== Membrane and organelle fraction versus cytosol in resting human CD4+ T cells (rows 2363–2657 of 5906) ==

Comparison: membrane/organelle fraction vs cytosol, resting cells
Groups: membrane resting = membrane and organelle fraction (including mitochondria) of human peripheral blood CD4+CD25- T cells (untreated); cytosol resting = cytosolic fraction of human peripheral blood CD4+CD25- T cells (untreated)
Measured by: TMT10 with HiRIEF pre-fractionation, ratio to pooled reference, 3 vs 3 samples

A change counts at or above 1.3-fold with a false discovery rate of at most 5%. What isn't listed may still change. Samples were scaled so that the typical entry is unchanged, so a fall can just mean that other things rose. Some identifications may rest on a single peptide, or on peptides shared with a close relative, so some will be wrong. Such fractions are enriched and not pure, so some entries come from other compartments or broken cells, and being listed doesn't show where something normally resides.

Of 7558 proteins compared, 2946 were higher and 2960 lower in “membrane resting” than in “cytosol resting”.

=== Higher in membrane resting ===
DIABLO (diablo IAP-binding mitochondrial protein): 3.3x, 3/3 agree, q=0.0004; SRGN (Serglycin): 3.3x, 3/3 agree, q=0.003; SLC7A6 (Y+L amino acid transporter 2): 3.3x, 3/3 agree, q=0.0008; MICU1 (Calcium uptake protein 1, mitochondrial): 3.3x, 3/3 agree, q=0.0005; BAK1 (Bcl-2 homologous antagonist/killer): 3.3x, 3/3 agree, q=0.002; PPA2 (pyrophosphatase (inorganic) 2): 3.3x, 3/3 agree, q=0.0004; FH (Fumarate hydratase, mitochondrial): 3.3x, 3/3 agree, q=0.0003; LAPTM5 (Lysosomal-associated transmembrane protein 5): 3.3x, 3/3 agree, q=0.002; ERLIN2 (ER lipid raft associated 2): 3.3x, 3/3 agree, q=0.0003; AFF4 (AF4/FMR2 family member 4): 3.3x, 3/3 agree, q=0.0008; CNPY4 (Protein canopy homolog 4): 3.3x, 3/3 agree, q=0.0002; PTCD3 (Small ribosomal subunit protein mS39): 3.3x, 3/3 agree, q=0.0004; LY9 (T-lymphocyte surface antigen Ly-9): 3.3x, 3/3 agree, q=0.002; CHPT1 (Cholinephosphotransferase 1): 3.3x, 3/3 agree, q=0.003; SPN (Leukosialin): 3.3x, 3/3 agree, q=0.0004; RAB27A (Ras-related protein Rab-27A): 3.3x, 3/3 agree, q=0.0003; ITM2B (integral membrane protein 2B): 3.3x, 3/3 agree, q=0.007; EMC7 (Endoplasmic reticulum membrane protein complex subunit 7): 3.3x, 3/3 agree, q=0.0003; B4GALT3 (Beta-1,4-galactosyltransferase 3): 3.3x, 3/3 agree, q=0.003; ACSL6 (acyl-CoA synthetase long-chain family member 6): 3.3x, 3/3 agree, q=0.001; RRAS (Ras-related protein R-Ras): 3.3x, 3/3 agree, q=0.0003; MT-ND4 (NADH-ubiquinone oxidoreductase chain 4): 3.3x, 3/3 agree, q=0.0004; DCAKD (dephospho-CoA kinase domain containing): 3.3x, 3/3 agree, q=0.003; SNX14 (sorting nexin 14): 3.2x, 2/2 agree, q=0.004; SLC35E1 (solute carrier family 35 member E1): 3.2x, 3/3 agree, q=0.002; APOBR (apolipoprotein B receptor): 3.2x, 3/3 agree, q=0.0006; SLC9A9 (Sodium/hydrogen exchanger 9): 3.2x, 3/3 agree, q=0.007; MRPS18B (Small ribosomal subunit protein mS40): 3.2x, 3/3 agree, q=0.0003.
CTDSP2 (CTD small phosphatase 2): 3.2x, 3/3 agree, q=0.0003; ATPAF1 (ATP synthase mitochondrial F1 complex assembly factor 1): 3.2x, 3/3 agree, q=0.0004; SLC25A32 (Solute carrier family 25 member 32): 3.2x, 3/3 agree, q=0.0007; BRMS1 (breast cancer metastasis suppressor 1): 3.2x, 3/3 agree, q=0.0009; FCMR (Immunoglobulin mu Fc receptor): 3.2x, 3/3 agree, q=0.0005; MOGS (mannosyl-oligosaccharide glucosidase): 3.2x, 3/3 agree, q=0.0004; MEGF9 (Multiple epidermal growth factor-like domains protein 9): 3.2x, 2/2 agree, q=0.002; SUN2 (SUN domain-containing protein 2): 3.2x, 3/3 agree, q=0.0004; NPTN (Neuroplastin): 3.2x, 3/3 agree, q=0.0004; TMED3 (Transmembrane emp24 domain-containing protein 3): 3.2x, 3/3 agree, q=0.0006; IDH3B (Isocitrate dehydrogenase [NAD] subunit beta, mitochondrial): 3.2x, 3/3 agree, q=0.0004; TMEM41A (Transmembrane protein 41A): 3.2x, 3/3 agree, q=0.001; ITGA6 (Integrin alpha-6): 3.2x, 2/2 agree, q=0.003; CYB5A (Cytochrome b5): 3.2x, 3/3 agree, q=0.002; ATL1 (Atlastin-1): 3.2x, 3/3 agree, q=0.001; SEMA4D (Semaphorin-4D): 3.2x, 3/3 agree, q=0.0005; GNB1 (Guanine nucleotide-binding protein G(I)/G(S)/G(T) subunit beta-1): 3.2x, 3/3 agree, q=0.0003; PIGN (GPI ethanolamine phosphate transferase 1): 3.2x, 3/3 agree, q=0.001; LETMD1 (LETM1 domain containing 1): 3.2x, 3/3 agree, q=0.0005; GNA13 (Guanine nucleotide-binding protein subunit alpha-13): 3.2x, 3/3 agree, q=0.0004; AKAP1 (A-kinase anchor protein 1, mitochondrial): 3.2x, 3/3 agree, q=0.0004; COA3 (Cytochrome c oxidase assembly factor 3 homolog, mitochondrial): 3.2x, 3/3 agree, q=0.002; WRB (tryptophan rich basic protein): 3.2x, 3/3 agree, q=0.001; SIGMAR1 (Sigma non-opioid intracellular receptor 1): 3.2x, 3/3 agree, q=0.0004; P2RX4 (purinergic receptor P2X 4): 3.2x, 3/3 agree, q=0.008; TMPO (Lamina-associated polypeptide 2, isoforms beta/gamma): 3.2x, 3/3 agree, q=0.0008; GFM2 (Ribosome-releasing factor 2, mitochondrial): 3.2x, 3/3 agree, q=0.001; NDUFS2 (NADH dehydrogenase [ubiquinone] iron-sulfur protein 2, mitochondrial): 3.2x, 3/3 agree, q=0.0008.
NDUFA8 (NADH dehydrogenase [ubiquinone] 1 alpha subcomplex subunit 8): 3.2x, 3/3 agree, q=0.0004; TIMM17B (Mitochondrial import inner membrane translocase subunit Tim17-B): 3.2x, 3/3 agree, q=0.009; DNAJC11 (DnaJ homolog subfamily C member 11): 3.2x, 3/3 agree, q=0.002; EBAG9 (estrogen receptor binding site associated, antigen, 9): 3.2x, 2/2 agree, q=0.02; CDS2 (Phosphatidate cytidylyltransferase 2): 3.2x, 3/3 agree, q=0.0004; CMC2 (COX assembly mitochondrial protein 2 homolog): 3.2x, 3/3 agree, q=0.0005; DLAT (Dihydrolipoyllysine-residue acetyltransferase component of pyruvate dehydrogenase complex, mitochondrial): 3.2x, 3/3 agree, q=0.0005; NEO1 (Neogenin): 3.2x, 3/3 agree, q=0.0003; SYNE1 (Nesprin-1): 3.2x, 3/3 agree, q=0.002; TMUB1 (transmembrane and ubiquitin like domain containing 1): 3.2x, 3/3 agree, q=0.0003; FUT8 (Alpha-(1,6)-fucosyltransferase): 3.2x, 3/3 agree, q=0.001; BSG (Basigin): 3.2x, 3/3 agree, q=0.001; RALB (Ras-related protein Ral-B): 3.2x, 3/3 agree, q=0.001; RAB23 (Ras-related protein Rab-23): 3.2x, 3/3 agree, q=0.003; NDFIP1 (NEDD4 family-interacting protein 1): 3.2x, 2/2 agree, q=0.002; VKORC1L1 (Vitamin K epoxide reductase complex subunit 1-like protein 1): 3.2x, 2/2 agree, q=0.005; SLC30A7 (Zinc transporter 7): 3.2x, 3/3 agree, q=0.0008; SORL1 (Sortilin-related receptor): 3.2x, 3/3 agree, q=0.0004; ABCB8 (Mitochondrial potassium channel ATP-binding subunit): 3.2x, 3/3 agree, q=0.001; RAB35 (Ras-related protein Rab-35): 3.2x, 3/3 agree, q=0.0003; C2CD2L (Phospholipid transfer protein C2CD2L): 3.2x, 3/3 agree, q=0.0009; ITGB1 (Integrin beta-1): 3.2x, 3/3 agree, q=0.0003; SLC38A10 (Solute carrier family 38 member 10): 3.2x, 3/3 agree, q=0.0003; NEMP1 (Nuclear envelope integral membrane protein 1): 3.2x, 3/3 agree, q=0.001; RSPRY1 (RING finger and SPRY domain-containing protein 1): 3.1x, 2/2 agree, q=0.003; ATP6AP1 (V-type proton ATPase subunit S1): 3.1x, 3/3 agree, q=0.0003; PPIB (Peptidyl-prolyl cis-trans isomerase B): 3.1x, 3/3 agree, q=0.0003; CYBC1 (Cytochrome b-245 chaperone 1): 3.1x, 3/3 agree, q=0.0007.
ABCD1 (ATP-binding cassette sub-family D member 1): 3.1x, 3/3 agree, q=0.0004; TMEM63A (Mechanosensitive cation channel TMEM63A): 3.1x, 3/3 agree, q=0.0003; DNAJC19 (Mitochondrial import inner membrane translocase subunit TIM14): 3.1x, 3/3 agree, q=0.0003; RAB18 (Ras-related protein Rab-18): 3.1x, 3/3 agree, q=0.001; CCNT1 (Cyclin-T1): 3.1x, 3/3 agree, q=0.0005; TMEM126A (Transmembrane protein 126A): 3.1x, 3/3 agree, q=0.0004; RAB37 (Ras-related protein Rab-37): 3.1x, 3/3 agree, q=0.0006; ARFRP1 (ADP-ribosylation factor-related protein 1): 3.1x, 3/3 agree, q=0.0003; CD247 (T-cell surface glycoprotein CD3 zeta chain): 3.1x, 3/3 agree, q=0.0003; DNLZ (DNL-type zinc finger protein): 3.1x, 3/3 agree, q=0.005; MESD (LRP chaperone MESD): 3.1x, 3/3 agree, q=0.0003; SCAMP3 (Secretory carrier-associated membrane protein 3): 3.1x, 3/3 agree, q=0.0005; ATP7A (ATPase copper transporting alpha): 3.1x, 3/3 agree, q=0.001; TOMM20 (Mitochondrial import receptor subunit TOM20 homolog): 3.1x, 2/2 agree, q=0.009; ITGAL (Integrin alpha-L): 3.1x, 3/3 agree, q=0.0003; MRPL48 (Large ribosomal subunit protein mL48): 3.1x, 3/3 agree, q=0.001; ESYT2 (extended synaptotagmin 2): 3.1x, 3/3 agree, q=0.0005; CHCHD1 (Small ribosomal subunit protein mS37): 3.1x, 3/3 agree, q=0.007; POGLUT1 (Protein O-glucosyltransferase 1): 3.1x, 3/3 agree, q=0.0007; BLTP2 (Bridge-like lipid transfer protein family member 2): 3.1x, 3/3 agree, q=0.0005; TMEM161A (transmembrane protein 161A): 3.1x, 3/3 agree, q=0.0005; SLC30A5 (Proton-coupled zinc antiporter SLC30A5): 3.1x, 3/3 agree, q=0.01; TSPO (Translocator protein): 3.1x, 3/3 agree, q=0.004; GTPBP6 (Putative GTP-binding protein 6): 3.1x, 3/3 agree, q=0.001; ATAD1 (Outer mitochondrial transmembrane helix translocase): 3.1x, 3/3 agree, q=0.0003; IFNGR1 (Interferon gamma receptor 1): 3.1x, 3/3 agree, q=0.0005; SLC25A16 (Solute carrier family 25 member 16): 3.1x, 3/3 agree, q=0.01; MAN2A2 (Alpha-mannosidase 2x): 3.1x, 3/3 agree, q=0.001.
CDIPT (CDP-diacylglycerol--inositol 3-phosphatidyltransferase): 3.1x, 3/3 agree, q=0.0005; TRAV6 (T cell receptor alpha variable 6): 3.1x, 2/2 agree, q=0.01; SPG7 (SPG7, paraplegin matrix AAA peptidase subunit): 3.1x, 3/3 agree, q=0.0003; TRA2B (Transformer-2 protein homolog beta): 3.1x, 3/3 agree, q=0.0005; SIRPG (Signal-regulatory protein gamma): 3.1x, 3/3 agree, q=0.0002; CD9 (CD9 molecule): 3.1x, 3/3 agree, q=0.0006; SLC1A4 (Neutral amino acid transporter A): 3.1x, 3/3 agree, q=0.001; NDUFAF5 (NADH:ubiquinone oxidoreductase complex assembly factor 5): 3.1x, 3/3 agree, q=0.01; PDP2 ([Pyruvate dehydrogenase [acetyl-transferring]]-phosphatase 2, mitochondrial): 3.1x, 3/3 agree, q=0.01; ESYT1 (Extended synaptotagmin-1): 3.1x, 3/3 agree, q=0.0006; RRAS2 (Ras-related protein R-Ras2): 3.1x, 3/3 agree, q=0.0002; NENF (Neudesin): 3.1x, 3/3 agree, q=0.0009; GK (Glycerol kinase): 3.1x, 3/3 agree, q=0.0003; RBM25 (RNA-binding protein 25): 3.1x, 3/3 agree, q=0.0006; IL2RG (Cytokine receptor common subunit gamma): 3.1x, 3/3 agree, q=0.0003; SUMF2 (sulfatase modifying factor 2): 3.1x, 3/3 agree, q=0.0003; MANF (Mesencephalic astrocyte-derived neurotrophic factor): 3.1x, 3/3 agree, q=0.0003; GPR171 (G-protein coupled receptor 171): 3.1x, 3/3 agree, q=0.0004; EPB41 (erythrocyte membrane protein band 4.1): 3.1x, 3/3 agree, q=0.004; MTHFD2L (Bifunctional methylenetetrahydrofolate dehydrogenase/cyclohydrolase 2, mitochondrial): 3.1x, 2/2 agree, q=0.001; RECK (Reversion-inducing cysteine-rich protein with Kazal motifs): 3.1x, 3/3 agree, q=0.0006; RNF5 (ring finger protein 5): 3.1x, 2/2 agree, q=0.001; ALAS1 (5-aminolevulinate synthase, non-specific, mitochondrial): 3.1x, 3/3 agree, q=0.02; COA5 (cytochrome c oxidase assembly factor 5): 3.1x, 3/3 agree, q=0.01; MED9 (Mediator of RNA polymerase II transcription subunit 9): 3.1x, 3/3 agree, q=0.001; TMX2 (Thioredoxin-related transmembrane protein 2): 3.1x, 3/3 agree, q=0.005; NDUFB6 (NADH dehydrogenase [ubiquinone] 1 beta subcomplex subunit 6): 3.1x, 3/3 agree, q=0.0005; EXD2 (Exonuclease 3'-5' domain-containing protein 2): 3.1x, 3/3 agree, q=0.0003.
FAHD2A (Oxaloacetate tautomerase FAHD2A, mitochondrial): 3.1x, 3/3 agree, q=0.0007; BRD2 (Bromodomain-containing protein 2): 3.1x, 3/3 agree, q=0.0005; TMC6 (Transmembrane channel-like protein 6): 3.1x, 3/3 agree, q=0.0004; TMEM256-PLSCR3 (TMEM256-PLSCR3 readthrough (NMD candidate)): 3.1x, 3/3 agree, q=0.003; RTN4 (Reticulon-4): 3.1x, 3/3 agree, q=0.003; VAMP8 (Vesicle-associated membrane protein 8): 3.1x, 3/3 agree, q=0.0008; ATP11A (ATPase phospholipid transporting 11A): 3.1x, 3/3 agree, q=0.002; ILVBL (2-hydroxyacyl-CoA lyase 2): 3.1x, 3/3 agree, q=0.0009.

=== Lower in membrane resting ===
SERBP1 (SERPINE1 mRNA-binding protein 1): 2.7x, 3/3 agree, q=0.0002; DYNLT3 (Dynein light chain Tctex-type 3): 2.7x, 3/3 agree, q=0.001; RPS17 (ribosomal protein S17): 2.7x, 3/3 agree, q=0.0002; RIPK2 (Receptor-interacting serine/threonine-protein kinase 2): 2.7x, 3/3 agree, q=0.0002; CDKN2C (Cyclin-dependent kinase 4 inhibitor C): 2.7x, 3/3 agree, q=0.0002; EIF2S1 (Eukaryotic translation initiation factor 2 subunit 1): 2.7x, 3/3 agree, q=0.0002; KLC2 (Kinesin light chain 2): 2.7x, 3/3 agree, q=0.0002; RPIA (Ribose-5-phosphate isomerase): 2.7x, 3/3 agree, q=0.0002; UBQLN2 (Ubiquilin-2): 2.7x, 3/3 agree, q=0.0002; ADPRM (Manganese-dependent ADP-ribose/CDP-alcohol diphosphatase): 2.7x, 3/3 agree, q=0.0005; ISYNA1 (Inositol-3-phosphate synthase 1): 2.7x, 3/3 agree, q=0.0005; CDKN1B (Cyclin-dependent kinase inhibitor 1B): 2.7x, 3/3 agree, q=0.0002; RPS19 (Small ribosomal subunit protein eS19): 2.7x, 3/3 agree, q=0.0002; ATP6V1C1 (V-type proton ATPase subunit C 1): 2.7x, 3/3 agree, q=0.0003; IKBKE (Inhibitor of nuclear factor kappa-B kinase subunit epsilon): 2.7x, 3/3 agree, q=0.0002; GCA (grancalcin): 2.7x, 3/3 agree, q=0.002; STYX (Serine/threonine/tyrosine-interacting protein): 2.7x, 2/2 agree, q=0.002; NECAP1 (Adaptin ear-binding coat-associated protein 1): 2.7x, 3/3 agree, q=0.0003; CALM1 (calmodulin 1 (phosphorylase kinase, delta)): 2.7x, 3/3 agree, q=0.0002; DOK2 (Docking protein 2): 2.7x, 3/3 agree, q=0.0002; HMGCS1 (Hydroxymethylglutaryl-CoA synthase, cytoplasmic): 2.7x, 3/3 agree, q=0.0004; ARAP1 (Arf-GAP with Rho-GAP domain, ANK repeat and PH domain-containing protein 1): 2.7x, 3/3 agree, q=0.0005; HSP90AB1 (Heat shock protein HSP 90-beta): 2.7x, 3/3 agree, q=0.0002; IDNK (Probable gluconokinase): 2.7x, 3/3 agree, q=0.002; TRAF1 (TNF receptor-associated factor 1): 2.7x, 3/3 agree, q=0.0002; PTGR2 (Prostaglandin reductase 2): 2.7x, 3/3 agree, q=0.005; KBTBD11 (Kelch repeat and BTB domain-containing protein 11): 2.7x, 3/3 agree, q=0.0003; LCP2 (Lymphocyte cytosolic protein 2): 2.7x, 3/3 agree, q=0.0002.
USP25 (Ubiquitin carboxyl-terminal hydrolase 25): 2.7x, 3/3 agree, q=0.0002; ARHGAP45 (Rho GTPase-activating protein 45): 2.7x, 3/3 agree, q=0.0002; CAPZA2 (F-actin-capping protein subunit alpha-2): 2.7x, 3/3 agree, q=0.0005; RIN1 (Ras and Rab interactor 1): 2.7x, 3/3 agree, q=0.0003; ATG2B (Autophagy-related protein 2 homolog B): 2.7x, 3/3 agree, q=0.0002; TBCC (Tubulin-specific chaperone C): 2.7x, 3/3 agree, q=0.0006; DPP8 (Dipeptidyl peptidase 8): 2.7x, 3/3 agree, q=0.0002; ZNFX1 (NFX1-type zinc finger-containing protein 1): 2.7x, 3/3 agree, q=0.0002; STAT6 (Signal transducer and activator of transcription 6): 2.7x, 3/3 agree, q=0.0003; CCDC74A (Coiled-coil domain-containing protein 74A): 2.7x, 2/2 agree, q=0.002; TWF2 (Twinfilin-2): 2.7x, 3/3 agree, q=0.0003; RPS18 (Small ribosomal subunit protein uS13): 2.7x, 3/3 agree, q=0.0002; XIAP (E3 ubiquitin-protein ligase XIAP): 2.7x, 3/3 agree, q=0.0002; RABIF (Guanine nucleotide exchange factor MSS4): 2.7x, 3/3 agree, q=0.0004; COMMD8 (COMM domain-containing protein 8): 2.7x, 3/3 agree, q=0.0002; IFIT3 (Interferon-induced protein with tetratricopeptide repeats 3): 2.7x, 3/3 agree, q=0.005; PAFAH1B3 (Platelet-activating factor acetylhydrolase IB subunit alpha1): 2.7x, 3/3 agree, q=0.0005; RPS2 (Small ribosomal subunit protein uS5): 2.6x, 3/3 agree, q=0.0002; PRPS2 (Ribose-phosphate pyrophosphokinase 2): 2.6x, 3/3 agree, q=0.0003; ATP6V1G1 (V-type proton ATPase subunit G 1): 2.6x, 3/3 agree, q=0.0004; CAMK2G (Calcium/calmodulin-dependent protein kinase type II subunit gamma): 2.6x, 3/3 agree, q=0.0003; VARS1 (Valine--tRNA ligase): 2.6x, 3/3 agree, q=0.0002; C5orf22 (UPF0489 protein C5orf22): 2.6x, 3/3 agree, q=0.0002; PAXX (Protein PAXX): 2.6x, 3/3 agree, q=0.0002; INPP5B (Type II inositol 1,4,5-trisphosphate 5-phosphatase): 2.6x, 3/3 agree, q=0.0002; STK10 (Serine/threonine-protein kinase 10): 2.6x, 3/3 agree, q=0.0002; OGFR (Opioid growth factor receptor): 2.6x, 3/3 agree, q=0.0002; MOCS2 (Molybdopterin synthase catalytic subunit): 2.6x, 3/3 agree, q=0.0003.
UAP1L1 (UDP-N-acetylhexosamine pyrophosphorylase-like protein 1): 2.6x, 2/2 agree, q=0.0009; TSC1 (Hamartin): 2.6x, 3/3 agree, q=0.0002; KIAA1143 (Uncharacterized protein KIAA1143): 2.6x, 3/3 agree, q=0.0002; MRI1 (Methylthioribose-1-phosphate isomerase): 2.6x, 3/3 agree, q=0.0006; ELP3 (Elongator complex protein 3): 2.6x, 3/3 agree, q=0.0003; THTPA (Thiamine-triphosphatase): 2.6x, 3/3 agree, q=0.0002; ACTN1 (Alpha-actinin-1): 2.6x, 3/3 agree, q=0.0006; QARS1 (Glutamine--tRNA ligase): 2.6x, 3/3 agree, q=0.0002; TRAPPC3 (Trafficking protein particle complex subunit 3): 2.6x, 3/3 agree, q=0.0002; PRPSAP2 (Phosphoribosyl pyrophosphate synthase-associated protein 2): 2.6x, 3/3 agree, q=0.0004; RABGEF1 (Rab5 GDP/GTP exchange factor): 2.6x, 3/3 agree, q=0.0002; VPS33B (Vacuolar protein sorting-associated protein 33B): 2.6x, 3/3 agree, q=0.0002; PLIN3 (Perilipin-3): 2.6x, 3/3 agree, q=0.0002; TPRKB (EKC/KEOPS complex subunit TPRKB): 2.6x, 3/3 agree, q=0.0003; MAP3K4 (mitogen-activated protein kinase kinase kinase 4): 2.6x, 3/3 agree, q=0.0003; PSTPIP1 (Proline-serine-threonine phosphatase-interacting protein 1): 2.6x, 3/3 agree, q=0.0002; TRIM65 (E3 ubiquitin-protein ligase TRIM65): 2.6x, 3/3 agree, q=0.0002; RSU1 (Ras suppressor protein 1): 2.6x, 3/3 agree, q=0.0002; VAV3 (Guanine nucleotide exchange factor VAV3): 2.6x, 3/3 agree, q=0.0002; PLCB2 (1-phosphatidylinositol 4,5-bisphosphate phosphodiesterase beta-2): 2.6x, 3/3 agree, q=0.0002; KCTD12 (BTB/POZ domain-containing protein KCTD12): 2.6x, 3/3 agree, q=0.0002; XPO4 (Exportin-4): 2.6x, 3/3 agree, q=0.0003; SMARCA1 (SWI/SNF-related matrix-associated actin-dependent regulator of chromatin subfamily A member 1): 2.6x, 2/2 agree, q=0.03; USP40 (Ubiquitin carboxyl-terminal hydrolase 40): 2.6x, 2/2 agree, q=0.001; USP47 (Ubiquitin carboxyl-terminal hydrolase 47): 2.6x, 3/3 agree, q=0.0004; EIF4H (Eukaryotic translation initiation factor 4H): 2.6x, 3/3 agree, q=0.0003; FCHO1 (FCH domain only 1): 2.6x, 3/3 agree, q=0.0002; CCZ1B (Vacuolar fusion protein CCZ1 homolog B): 2.6x, 3/3 agree, q=0.0003.
DRG1 (Developmentally-regulated GTP-binding protein 1): 2.6x, 3/3 agree, q=0.0002; NEK7 (Serine/threonine-protein kinase Nek7): 2.6x, 3/3 agree, q=0.0003; CEP97 (centrosomal protein 97): 2.6x, 3/3 agree, q=0.0002; GYG1 (Glycogenin-1): 2.6x, 3/3 agree, q=0.0008; DCUN1D1 (DCN1-like protein 1): 2.6x, 3/3 agree, q=0.0002; BTF3L4 (Transcription factor BTF3 homolog 4): 2.6x, 3/3 agree, q=0.0004; NDOR1 (NADPH-dependent diflavin oxidoreductase 1): 2.6x, 3/3 agree, q=0.0002; BZW1 (eIF5-mimic protein 2): 2.6x, 3/3 agree, q=0.0002; NFATC3 (Nuclear factor of activated T-cells, cytoplasmic 3): 2.6x, 3/3 agree, q=0.0003; BZW2 (basic leucine zipper and W2 domains 2): 2.6x, 3/3 agree, q=0.0002; STRAP (Serine-threonine kinase receptor-associated protein): 2.6x, 3/3 agree, q=0.0002; CCDC22 (Coiled-coil domain-containing protein 22): 2.6x, 3/3 agree, q=0.0002; PRMT5 (Protein arginine N-methyltransferase 5): 2.6x, 3/3 agree, q=0.0003; ASB9 (ankyrin repeat and SOCS box containing 9): 2.6x, 3/3 agree, q=0.0008; PSME2 (Proteasome activator complex subunit 2): 2.6x, 3/3 agree, q=0.0002; REL (Proto-oncogene c-Rel): 2.6x, 3/3 agree, q=0.0003; PHKA2 (Phosphorylase b kinase regulatory subunit alpha, liver isoform): 2.6x, 3/3 agree, q=0.0002; PPP1R3E (Protein phosphatase 1 regulatory subunit 3E): 2.6x, 2/2 agree, q=0.0007; FAM53B (Protein FAM53B): 2.6x, 2/2 agree, q=0.04; MAP4 (microtubule associated protein 4): 2.6x, 3/3 agree, q=0.0005; EIF4B (Eukaryotic translation initiation factor 4B): 2.6x, 3/3 agree, q=0.0005; SRPK2 (SRSF protein kinase 2): 2.6x, 3/3 agree, q=0.0005; SULT1B1 (Sulfotransferase 1B1): 2.6x, 3/3 agree, q=0.0003; FKBPL (FK506-binding protein-like): 2.6x, 3/3 agree, q=0.0005; PPP1R11 (E3 ubiquitin-protein ligase PPP1R11): 2.6x, 3/3 agree, q=0.0002; RPL24 (ribosomal protein L24): 2.6x, 3/3 agree, q=0.0002; SETD3 (Actin-histidine N-methyltransferase): 2.6x, 3/3 agree, q=0.0002; TNPO2 (Transportin-2): 2.6x, 3/3 agree, q=0.0003.
SCLY (Selenocysteine lyase): 2.6x, 3/3 agree, q=0.0002; AP5M1 (AP-5 complex subunit mu-1): 2.6x, 3/3 agree, q=0.0002; UBE2I (SUMO-conjugating enzyme UBC9): 2.6x, 3/3 agree, q=0.0002; BTBD9 (BTB domain containing 9): 2.6x, 2/2 agree, q=0.0006; CLNS1A (Methylosome subunit pICln): 2.6x, 3/3 agree, q=0.0003; MTMR6 (Phosphatidylinositol-3,5-bisphosphate 3-phosphatase MTMR6): 2.6x, 3/3 agree, q=0.001; ABR (Active breakpoint cluster region-related protein): 2.6x, 3/3 agree, q=0.0002; ENAH (Protein enabled homolog): 2.6x, 3/3 agree, q=0.0002; DIAPH2 (diaphanous related formin 2): 2.6x, 3/3 agree, q=0.0002; DOK1 (Docking protein 1): 2.6x, 3/3 agree, q=0.0002; SCRN2 (Secernin-2): 2.6x, 3/3 agree, q=0.0002; RPS29 (ribosomal protein S29): 2.6x, 3/3 agree, q=0.0002; BCR (Breakpoint cluster region protein): 2.6x, 3/3 agree, q=0.0002; NAA38 (N(alpha)-acetyltransferase 38, NatC auxiliary subunit): 2.6x, 3/3 agree, q=0.03; TRAPPC8 (trafficking protein particle complex 8): 2.6x, 3/3 agree, q=0.0002; FBXO22 (F-box only protein 22): 2.6x, 3/3 agree, q=0.0007; ABI2 (abl interactor 2): 2.6x, 3/3 agree, q=0.0003; KIFAP3 (Kinesin-associated protein 3): 2.6x, 3/3 agree, q=0.0005; PARK7 (Parkinson disease protein 7): 2.6x, 3/3 agree, q=0.0003; PPP6C (Serine/threonine-protein phosphatase 6 catalytic subunit): 2.6x, 3/3 agree, q=0.0002; TBC1D22B (TBC1 domain family member 22B): 2.6x, 2/2 agree, q=0.002; GPCPD1 (Glycerophosphocholine phosphodiesterase GPCPD1): 2.6x, 3/3 agree, q=0.001; SNF8 (Vacuolar-sorting protein SNF8): 2.6x, 3/3 agree, q=0.0002; CLC (Galectin-10): 2.6x, 3/3 agree, q=0.001; TOM1 (Target of Myb1 membrane trafficking protein): 2.6x, 3/3 agree, q=0.0002; EIF4G1 (Eukaryotic translation initiation factor 4 gamma 1): 2.6x, 3/3 agree, q=0.0002; NUB1 (NEDD8 ultimate buster 1): 2.6x, 3/3 agree, q=0.0003; VPS26A (Vacuolar protein sorting-associated protein 26A): 2.6x, 3/3 agree, q=0.0002.
SWAP70 (Switch-associated protein 70): 2.6x, 3/3 agree, q=0.0003; AIDA (Axin interactor, dorsalization-associated protein): 2.6x, 3/3 agree, q=0.0002; APPL2 (adaptor protein, phosphotyrosine interacting with PH domain and leucine zipper 2): 2.6x, 3/3 agree, q=0.003; ATXN2L (Ataxin-2-like protein): 2.6x, 3/3 agree, q=0.0002; ILK (Scaffold protein ILK): 2.6x, 3/3 agree, q=0.0003; RLIG1 (RNA ligase 1): 2.6x, 3/3 agree, q=0.0002; CINP (Cyclin-dependent kinase 2-interacting protein): 2.6x, 3/3 agree, q=0.0006.